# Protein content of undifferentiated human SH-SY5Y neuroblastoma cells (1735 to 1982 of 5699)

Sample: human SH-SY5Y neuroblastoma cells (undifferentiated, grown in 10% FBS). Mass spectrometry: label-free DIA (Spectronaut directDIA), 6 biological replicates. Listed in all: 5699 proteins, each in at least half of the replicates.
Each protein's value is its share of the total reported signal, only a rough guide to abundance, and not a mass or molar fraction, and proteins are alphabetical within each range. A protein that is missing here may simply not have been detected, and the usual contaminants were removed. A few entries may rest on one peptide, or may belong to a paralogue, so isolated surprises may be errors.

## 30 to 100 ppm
• AASDHPPT (L-aminoadipate-semialdehyde dehydrogenase-phosphopantetheinyl transferase)
• ACAD9 (Complex I assembly factor ACAD9, mitochondrial)
• ACSL1 (Long-chain-fatty-acid--CoA ligase 1)
• ACTL6B (Actin-like protein 6B)
• ADNP (Activity-dependent neuroprotector homeobox protein)
• AGK (Acylglycerol kinase, mitochondrial)
• AHCYL2 (Adenosylhomocysteinase 3)
• AKAP8 (A-kinase anchor protein 8)
• ALDH16A1 (Aldehyde dehydrogenase family 16 member A1)
• ANKHD1 (Ankyrin repeat and KH domain-containing protein 1)
• ANXA4 (Annexin A4)
• AP2M1 (AP-2 complex subunit mu)
• AP3S1 (AP-3 complex subunit sigma-1)
• APOO (MICOS complex subunit MIC26)
• APPL1 (DCC-interacting protein 13-alpha)
• ASF1B (Histone chaperone ASF1B)
• ASPSCR1 (Tether containing UBX domain for GLUT4)
• ATP5IF1 (ATPase inhibitor, mitochondrial)
• ATRX (Transcriptional regulator ATRX)
• BID (BH3-interacting domain death agonist)
• BORCS7 (BLOC-1-related complex subunit 7)
• BROX (BRO1 domain-containing protein BROX)
• BUD31 (Protein BUD31 homolog)
• C11orf96 (Uncharacterized protein C11orf96)
• CAMK2D (Calcium/calmodulin-dependent protein kinase type II subunit delta)
• CASP3 (Caspase-3)
• CASP6 (Caspase-6)
• CD200 (OX-2 membrane glycoprotein)
• CD47 (Leukocyte surface antigen CD47)
• CDV3 (Protein CDV3 homolog)
• CFDP1 (Craniofacial development protein 1)
• CGGBP1 (CGG triplet repeat-binding protein 1)
• CHMP1A (Charged multivesicular body protein 1a)
• CKAP5 (Cytoskeleton-associated protein 5)
• COPS7B (COP9 signalosome complex subunit 7b)
• COPS8 (COP9 signalosome complex subunit 8)
• COX17 (Cytochrome c oxidase copper chaperone)
• CPOX (Oxygen-dependent coproporphyrinogen-III oxidase, mitochondrial)
• CTHRC1 (Collagen triple helix repeat-containing protein 1)
• CTSL (Procathepsin L)
• DCAF7 (DDB1- and CUL4-associated factor 7)
• DCPS (m7GpppX diphosphatase)
• DCTN1 (Dynactin subunit 1)
• DCX (Neuronal migration protein doublecortin)
• DDX27 (Probable ATP-dependent RNA helicase DDX27)
• DHFR (Dihydrofolate reductase)
• DHX30 (ATP-dependent RNA helicase DHX30)
• DLG1 (Disks large homolog 1)
• DNAJA3 (DnaJ homolog subfamily A member 3, mitochondrial)
• DNAJB11 (DnaJ homolog subfamily B member 11)
• DNAJC7 (DnaJ homolog subfamily C member 7)
• DNPEP (Aspartyl aminopeptidase)
• DNTTIP2 (Deoxynucleotidyltransferase terminal-interacting protein 2)
• DR1 (Protein Dr1)
• ECPAS (Proteasome adapter and scaffold protein ECM29)
• EDF1 (Endothelial differentiation-related factor 1)
• EHMT2 (Histone-lysine N-methyltransferase EHMT2)
• EIF2B5 (Translation initiation factor eIF2B subunit epsilon)
• EIF2S2 (Eukaryotic translation initiation factor 2 subunit 2)
• EIF3D (Eukaryotic translation initiation factor 3 subunit D)
• EIF4EBP1 (Eukaryotic translation initiation factor 4E-binding protein 1)
• EIPR1 (EARP and GARP complex-interacting protein 1)
• ELP1 (Elongator complex protein 1)
• EMC1 (ER membrane protein complex subunit 1)
• EMG1 (Ribosomal RNA small subunit methyltransferase NEP1)
• EPS15L1 (Epidermal growth factor receptor substrate 15-like 1)
• EXOC7 (Exocyst complex component 7)
• EXOSC2 (Exosome complex component RRP4)
• EXOSC8 (Exosome complex component RRP43)
• FAM136A (Protein FAM136A)
• FERMT2 (Fermitin family homolog 2)
• FN3KRP (Ketosamine-3-kinase)
• FNTA (Protein farnesyltransferase/geranylgeranyltransferase type-1 subunit alpha)
• FOXK1 (Forkhead box protein K1)
• FXR2 (RNA-binding protein FXR2)
• GALK1 (Galactokinase)
• GAPVD1 (GTPase-activating protein and VPS9 domain-containing protein 1)
• GIT1 (ARF GTPase-activating protein GIT1)
• GLG1 (Golgi apparatus protein 1)
• GLS (Glutaminase)
• GMPPB (Mannose-1-phosphate guanylyltransferase catalytic subunit beta)
• GNA13 (Guanine nucleotide-binding protein subunit alpha-13)
• GNAQ (Guanine nucleotide-binding protein G(q) subunit alpha)
• GORASP2 (Golgi reassembly-stacking protein 2)
• GSTZ1 (Maleylacetoacetate isomerase)
• GTF3C3 (General transcription factor 3C polypeptide 3)
• GTF3C5 (General transcription factor 3C polypeptide 5)
• HAND2 (Heart- and neural crest derivatives-expressed protein 2)
• HCCS (Holocytochrome c-type synthase)
• HDGFL3 (Hepatoma-derived growth factor-related protein 3)
• HEXA (Beta-hexosaminidase subunit alpha)
• HGH1 (Protein HGH1 homolog)
• HMBS (Porphobilinogen deaminase)
• HP1BP3 (Heterochromatin protein 1-binding protein 3)
• HRAS (GTPase HRas)
• HSPA2 (Heat shock-related 70 kDa protein 2)
• HSPA4L (Heat shock 70 kDa protein 4L)
• IKBIP (Inhibitor of nuclear factor kappa-B kinase-interacting protein)
• INTS3 (Integrator complex subunit 3)
• IVD (Isovaleryl-CoA dehydrogenase, mitochondrial)
• KIF1A (Kinesin-like protein KIF1A)
• KRAS (KRAS proto-oncogene, GTPase)
• KTN1 (Kinectin)
• LAMB1 (Laminin subunit beta-1)
• LRP1 (Prolow-density lipoprotein receptor-related protein 1)
• LRRC40 (Leucine-rich repeat-containing protein 40)
• LSM14B (Protein LSM14 homolog B)
• M6PR (Cation-dependent mannose-6-phosphate receptor)
• MAK16 (Protein MAK16 homolog)
• MAN1A1 (Mannosyl-oligosaccharide 1,2-alpha-mannosidase IA)
• MAPK3 (Mitogen-activated protein kinase 3)
• MAPRE3 (Microtubule-associated protein RP/EB family member 3)
• MBD3 (Methyl-CpG-binding domain protein 3)
• MCMBP (Mini-chromosome maintenance complex-binding protein)
• MESD (LRP chaperone MESD)
• MFAP1 (Microfibrillar-associated protein 1)
• MFN2 (Mitofusin-2)
• MICAL1 ([F-actin]-monooxygenase MICAL1)
• MOB1B/MOB1A (MOB kinase activator 1B)
• MRPL19 (Large ribosomal subunit protein bL19m)
• MRPL41 (Large ribosomal subunit protein mL41)
• MRPL47 (Large ribosomal subunit protein uL29m)
• MRPL51 (Large ribosomal subunit protein mL51)
• MRPL58 (Large ribosomal subunit protein mL62)
• MSN (Moesin)
• MSRB2 (Methionine-R-sulfoxide reductase B2, mitochondrial)
• MSTO1 (Protein misato homolog 1)
• MTDH (Protein LYRIC)
• MTHFD2 (Bifunctional methylenetetrahydrofolate dehydrogenase/cyclohydrolase, mitochondrial)
• MYBBP1A (Myb-binding protein 1A)
• NAT10 (RNA cytidine acetyltransferase)
• NCAPG (Condensin complex subunit 3)
• NDUFA2 (NADH dehydrogenase [ubiquinone] 1 alpha subcomplex subunit 2)
• NDUFC2 (NADH dehydrogenase [ubiquinone] 1 subunit C2)
• NFKB2 (Nuclear factor NF-kappa-B p100 subunit)
• NFYC (Nuclear transcription factor Y subunit gamma)
• NHLRC2 (NHL repeat-containing protein 2)
• NIP7 (60S ribosome subunit biogenesis protein NIP7 homolog)
• NME4 (Nucleoside diphosphate kinase, mitochondrial)
• NNT (NAD(P) transhydrogenase, mitochondrial)
• NOL6 (Nucleolar protein 6)
• NOMO3/NOMO2 (BOS complex subunit NOMO3)
• NOP2 (28S rRNA (cytosine(4447)-C(5))-methyltransferase)
• NOVA2 (RNA-binding protein Nova-2)
• NSMCE4A (Non-structural maintenance of chromosomes element 4 homolog A)
• NUCB1 (Nucleobindin-1)
• NUDCD3 (NudC domain-containing protein 3)
• NUP153 (Nuclear pore complex protein Nup153)
• OCRL (Inositol polyphosphate 5-phosphatase OCRL)
• OSBP (Oxysterol-binding protein 1)
• P3H1 (Prolyl 3-hydroxylase 1)
• PALS2 (Protein PALS2)
• PDCD4 (Programmed cell death protein 4)
• PDLIM1 (PDZ and LIM domain protein 1)
• PEX19 (Peroxisomal biogenesis factor 19)
• PFDN6 (Prefoldin subunit 6)
• PICALM (Phosphatidylinositol-binding clathrin assembly protein)
• PITPNA (Phosphatidylinositol transfer protein alpha isoform)
• PITRM1 (Presequence protease, mitochondrial)
• PLEKHA6 (Pleckstrin homology domain-containing family A member 6)
• PLEKHJ1 (Pleckstrin homology domain-containing family J member 1)
• PNKP (Bifunctional polynucleotide phosphatase/kinase)
• POFUT1 (GDP-fucose protein O-fucosyltransferase 1)
• POGZ (Pogo transposable element with ZNF domain)
• POLR1D (DNA-directed RNA polymerases I and III subunit RPAC2)
• POLR2I (DNA-directed RNA polymerase II subunit RPB9)
• POLR2L (DNA-directed RNA polymerases I, II, and III subunit RPABC5)
• PPIC (Peptidyl-prolyl cis-trans isomerase C)
• PPM1A (Protein phosphatase 1A)
• PPM1F (Protein phosphatase 1F)
• PPP1R12A (Protein phosphatase 1 regulatory subunit 12A)
• PPP1R9B (Neurabin-2)
• PPP4C (Serine/threonine-protein phosphatase 4 catalytic subunit)
• PPT2 (Lysosomal thioesterase PPT2)
• PSMD5 (26S proteasome non-ATPase regulatory subunit 5)
• PTCD3 (Small ribosomal subunit protein mS39)
• PUS7 (Pseudouridylate synthase 7 homolog)
• QPRT (Nicotinate-nucleotide pyrophosphorylase [carboxylating])
• RABL6 (Rab-like protein 6)
• RBMS1 (RNA-binding motif, single-stranded-interacting protein 1)
• RELA (Transcription factor p65)
• RHEB (GTP-binding protein Rheb)
• RNASEH2A (Ribonuclease H2 subunit A)
• ROCK2 (Rho-associated protein kinase 2)
• RPRD2 (Regulation of nuclear pre-mRNA domain-containing protein 2)
• SAMM50 (Sorting and assembly machinery component 50 homolog)
• SAP30BP (SAP30-binding protein)
• SCAMP1 (Secretory carrier-associated membrane protein 1)
• SCFD1 (Sec1 family domain-containing protein 1)
• SEC11A (Signal peptidase complex catalytic subunit SEC11A)
• SEC24D (Protein transport protein Sec24D)
• SEPTIN8 (Septin-8)
• SHD (SH2 domain-containing adapter protein D)
• SLC35B2 (Adenosine 3'-phospho 5'-phosphosulfate transporter 1)
• SLC7A5 (Large neutral amino acids transporter small subunit 1)
• SLTM (SAFB-like transcription modulator)
• SMARCD1 (SWI/SNF-related matrix-associated actin-dependent regulator of chromatin subfamily D member 1)
• SPAG7 (Sperm-associated antigen 7)
• SRP54 (Signal recognition particle subunit SRP54)
• SRPK2 (SRSF protein kinase 2)
• SSR1 (Translocon-associated protein subunit alpha)
• STAG2 (Cohesin subunit SA-2)
• STAU1 (Double-stranded RNA-binding protein Staufen homolog 1)
• SUMO2 (Small ubiquitin-related modifier 2)
• SUPT5H (Transcription elongation factor SPT5)
• SURF4 (Surfeit locus protein 4)
• SYNGR3 (Synaptogyrin-3)
• TARS2 (Threonine--tRNA ligase, mitochondrial)
• TBL3 (Transducin beta-like protein 3)
• TCAF1 (TRPM8 channel-associated factor 1)
• TFAP2B (Transcription factor AP-2-beta)
• TFG (Protein TFG)
• THY1 (Thy-1 membrane glycoprotein)
• TIMM44 (Mitochondrial import inner membrane translocase subunit TIM44)
• TIMM8B (Mitochondrial import inner membrane translocase subunit Tim8 B)
• TIMM9 (Mitochondrial import inner membrane translocase subunit Tim9)
• TM9SF4 (Transmembrane 9 superfamily member 4)
• TMED4 (Transmembrane emp24 domain-containing protein 4)
• TMEM263 (Transmembrane protein 263)
• TMEM33 (Transmembrane protein 33)
• TMOD2 (Tropomodulin-2)
• TOR1A (Torsin-1A)
• TP53I3 (Quinone oxidoreductase PIG3)
• TPD52 (Tumor protein D52)
• TSPAN3 (Tetraspanin-3)
• TUBGCP2 (Gamma-tubulin complex component 2)
• UBA3 (NEDD8-activating enzyme E1 catalytic subunit)
• UBE2A (Ubiquitin-conjugating enzyme E2 A)
• UBE2C (Ubiquitin-conjugating enzyme E2 C)
• UBE2L6 (Ubiquitin/ISG15-conjugating enzyme E2 L6)
• UBL4A (Ubiquitin-like protein 4A)
• UCHL3 (Ubiquitin carboxyl-terminal hydrolase isozyme L3)
• UFL1 (E3 UFM1-protein ligase 1)
• UQCRB (Cytochrome b-c1 complex subunit 7)
• USP11 (Ubiquitin carboxyl-terminal hydrolase 11)
• USP39 (Ubiquitin carboxyl-terminal hydrolase 39)
• UTP25 (U3 small nucleolar RNA-associated protein 25 homolog)
• VPS26B (Vacuolar protein sorting-associated protein 26B)
• VPS28 (Vacuolar protein sorting-associated protein 28 homolog)
• WAS (Actin nucleation-promoting factor WAS)
• WDR5 (WD repeat-containing protein 5)
• WDR75 (WD repeat-containing protein 75)
• XRCC1 (DNA repair protein XRCC1)
• ZC3H14 (Zinc finger CCCH domain-containing protein 14)
• ZC3HAV1 (Zinc finger CCCH-type antiviral protein 1)
• ZCCHC8 (Zinc finger CCHC domain-containing protein 8)
• ZNRD2 (Protein ZNRD2)
• ZW10 (Centromere/kinetochore protein zw10 homolog)